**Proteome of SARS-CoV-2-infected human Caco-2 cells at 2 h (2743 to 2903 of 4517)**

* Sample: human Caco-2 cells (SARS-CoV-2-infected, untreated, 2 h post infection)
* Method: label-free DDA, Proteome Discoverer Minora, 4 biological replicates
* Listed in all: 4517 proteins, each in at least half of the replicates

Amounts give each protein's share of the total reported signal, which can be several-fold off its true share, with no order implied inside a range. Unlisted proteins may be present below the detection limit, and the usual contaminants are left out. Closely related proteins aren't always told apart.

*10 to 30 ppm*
ACOX1 (Peroxisomal acyl-coenzyme A oxidase 1); ACYP1 (Acylphosphatase-1); AGRN (Agrin); AHCTF1 (Protein ELYS); AKAP8 (A-kinase anchor protein 8); ALKBH5 (RNA demethylase ALKBH5); ANLN (Anillin); ANXA9 (Annexin A9); APOD (Apolipoprotein D); ARGLU1 (Arginine and glutamate-rich protein 1).
ARL15 (ADP-ribosylation factor-like protein 15); ARMCX3 (Armadillo repeat-containing X-linked protein 3); ARPP19 (cAMP-regulated phosphoprotein 19); ATAD2 (ATPase family AAA domain-containing protein 2); ATAD3B (ATPase family AAA domain-containing protein 3B); ATP6V0D1 (V-type proton ATPase subunit d 1); AURKB (Aurora kinase B); B4GALT1 (Beta-1,4-galactosyltransferase 1); CASP3 (Caspase-3); CCDC43 (Coiled-coil domain-containing protein 43).
CCNK (Cyclin-K); CDC16 (Cell division cycle protein 16 homolog); CDCA5 (Sororin); CEP43 (Centrosomal protein 43); CHMP4A (Charged multivesicular body protein 4a); CNOT11 (CCR4-NOT transcription complex subunit 11); COQ9 (Ubiquinone biosynthesis protein COQ9, mitochondrial); CRABP2 (Cellular retinoic acid-binding protein 2); CRIP1 (Cysteine-rich protein 1); CST3 (Cystatin-C).
CTDSPL2 (CTD small phosphatase-like protein 2); CTR9 (RNA polymerase-associated protein CTR9 homolog); CZIB (CXXC motif containing zinc binding protein); DGAT1 (Diacylglycerol O-acyltransferase 1); DHODH (Dihydroorotate dehydrogenase (quinone), mitochondrial); DUSP9 (Dual specificity protein phosphatase 9); EMC2 (ER membrane protein complex subunit 2); EMC8 (ER membrane protein complex subunit 8); ESF1 (ESF1 homolog); ETHE1 (Persulfide dioxygenase ETHE1, mitochondrial).
EXOC2 (Exocyst complex component 2); EXOSC8 (Exosome complex component RRP43); FAM210A (Protein FAM210A); FAM3C (Protein FAM3C); FUNDC2 (FUN14 domain-containing protein 2); GAMT (Guanidinoacetate N-methyltransferase); GCHFR (GTP cyclohydrolase 1 feedback regulatory protein); GINS3 (DNA replication complex GINS protein PSF3); GLYR1 (Cytokine-like nuclear factor N-PAC); GNL3L (Guanine nucleotide-binding protein-like 3-like protein).
GTF2H4 (General transcription factor IIH subunit 4); GTF3C3 (General transcription factor 3C polypeptide 3); HBS1L (HBS1-like protein); HCCS (Holocytochrome c-type synthase); HMCES (Abasic site processing protein HMCES); HPGD (15-hydroxyprostaglandin dehydrogenase [NAD(+)]); HSD17B8 ((3R)-3-hydroxyacyl-CoA dehydrogenase); HSPB1 (Heat shock protein beta-1); HTT (Huntingtin); HYPK (Huntingtin-interacting protein K).
ICAM1 (Intercellular adhesion molecule 1); INTS3 (Integrator complex subunit 3); ITGB4 (Integrin beta-4); KDM2A (Lysine-specific demethylase 2A); LAMTOR2 (Ragulator complex protein LAMTOR2); LEMD2 (LEM domain-containing protein 2); LGALSL (Galectin-related protein); LMAN2L (VIP36-like protein); LY75 (Lymphocyte antigen 75); LYRM7 (Complex III assembly factor LYRM7).
MAIP1 (m-AAA protease-interacting protein 1, mitochondrial); MAP2K3 (Dual specificity mitogen-activated protein kinase kinase 3); MBD3 (Methyl-CpG-binding domain protein 3); MBOAT7 (Membrane-bound acylglycerophosphatidylinositol O-acyltransferase MBOAT7); MICOS13 (MICOS complex subunit MIC13); MOB4 (MOB-like protein phocein); MRPL32 (Large ribosomal subunit protein bL32m); MRPL57 (Large ribosomal subunit protein mL63); MRPS14 (Small ribosomal subunit protein uS14m); NCEH1 (Neutral cholesterol ester hydrolase 1).
NDUFA12 (NADH dehydrogenase [ubiquinone] 1 alpha subcomplex subunit 12); NDUFA4 (Cytochrome c oxidase subunit NDUFA4); NDUFAF4 (NADH dehydrogenase [ubiquinone] 1 alpha subcomplex assembly factor 4); NDUFS4 (NADH dehydrogenase [ubiquinone] iron-sulfur protein 4, mitochondrial); NT5C (5'(3')-deoxyribonucleotidase, cytosolic type); NUP58 (Nucleoporin p58/p45); PARL (Presenilin-associated rhomboid-like protein, mitochondrial); PCF11 (Pre-mRNA cleavage complex 2 protein Pcf11); PCIF1 (mRNA (2'-O-methyladenosine-N(6)-)-methyltransferase); PCLAF (PCNA-associated factor).
PCM1 (Pericentriolar material 1 protein); PHYHIPL (Phytanoyl-CoA hydroxylase-interacting protein-like); PKN2 (Serine/threonine-protein kinase N2); PLD3 (5'-3' exonuclease PLD3); PNKP (Bifunctional polynucleotide phosphatase/kinase); POLE4 (DNA polymerase epsilon subunit 4); PPFIA1 (Liprin-alpha-1); PPM1A (Protein phosphatase 1A); PPP1R8 (Nuclear inhibitor of protein phosphatase 1); PRORP (Mitochondrial ribonuclease P catalytic subunit).
PRPS2 (Ribose-phosphate pyrophosphokinase 2); PSMD10 (26S proteasome non-ATPase regulatory subunit 10); PTPN2 (Tyrosine-protein phosphatase non-receptor type 2); PTRH1 (Peptidyl-tRNA hydrolase); PURB (Transcriptional regulator protein Pur-beta); RBBP9 (Serine hydrolase RBBP9); RBM12B (RNA-binding protein 12B); RELA (Transcription factor p65); RETREG3 (Reticulophagy regulator 3); ROCK1 (Rho-associated protein kinase 1).
RPAP1 (RNA polymerase II-associated protein 1); RPRD2 (Regulation of nuclear pre-mRNA domain-containing protein 2); SDF2L1 (Stromal cell-derived factor 2-like protein 1); SEC62 (Translocation protein SEC62); SEL1L (Protein sel-1 homolog 1); SF3B5 (Splicing factor 3B subunit 5); SH3GLB1 (Endophilin-B1); SIPA1L1 (Signal-induced proliferation-associated 1-like protein 1); SLC7A7 (Y+L amino acid transporter 1); SMARCC1 (SWI/SNF complex subunit SMARCC1).
SORBS3 (Vinexin); SPCS1 (Signal peptidase complex subunit 1); ST14 (Suppressor of tumorigenicity 14 protein); STX17 (Syntaxin-17); STX6 (Syntaxin-6); SUMF2 (Inactive C-alpha-formylglycine-generating enzyme 2); SUOX (Sulfite oxidase, mitochondrial); SUPT4H1 (Transcription elongation factor SPT4); TACC2 (Transforming acidic coiled-coil-containing protein 2); TDP2 (Tyrosyl-DNA phosphodiesterase 2).
THOC6 (THO complex subunit 6); TIMM23B (Mitochondrial import inner membrane translocase subunit Tim23B); TIMM29 (Mitochondrial import inner membrane translocase subunit Tim29); TMED3 (Transmembrane emp24 domain-containing protein 3); TMEM70 (Transmembrane protein 70, mitochondrial); TMT1A (Thiol S-methyltransferase TMT1A); TNPO2 (Transportin-2); TOLLIP (Toll-interacting protein); TP53I3 (Quinone oxidoreductase PIG3); TPMT (Thiopurine S-methyltransferase).
TRAPPC3 (Trafficking protein particle complex subunit 3); TRIM2 (Tripartite motif-containing protein 2); TRIP12 (E3 ubiquitin-protein ligase TRIP12); TRMT1 (tRNA (guanine(26)-N(2))-dimethyltransferase); TRMT11 (tRNA (guanine(10)-N(2))-methyltransferase TRMT11); TSSC4 (U5 small nuclear ribonucleoprotein TSSC4); UBE2G2 (Ubiquitin-conjugating enzyme E2 G2); UBE2T (Ubiquitin-conjugating enzyme E2 T); UCHL5 (Ubiquitin carboxyl-terminal hydrolase isozyme L5); UPB1 (Beta-ureidopropionase).
UROD (Uroporphyrinogen decarboxylase); USP47 (Ubiquitin carboxyl-terminal hydrolase 47); UTP3 (Something about silencing protein 10); UXS1 (UDP-glucuronic acid decarboxylase 1); VMA12 (Vacuolar ATPase assembly protein VMA12); VPS16 (Vacuolar protein sorting-associated protein 16 homolog); WASHC2A (WASH complex subunit 2A); YIPF4 (Protein YIPF4); YIPF5 (Protein YIPF5); ZGPAT (Zinc finger CCCH-type with G patch domain-containing protein).
ZMYND8 (MYND-type zinc finger-containing chromatin reader ZMYND8).